== Claudin 10 (Cldn10) in Rattus norvegicus [G3V7A9] ==

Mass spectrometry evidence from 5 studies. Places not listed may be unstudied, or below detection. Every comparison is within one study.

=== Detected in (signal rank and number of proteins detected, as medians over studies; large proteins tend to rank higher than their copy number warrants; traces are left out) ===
* submandibular gland — #2200 of 4700 (1 study)
* medial prefrontal cortex — #2200 of 4500 (1 study)
* hippocampus — #4600 of 8000 (3 studies, 3100 to 4700)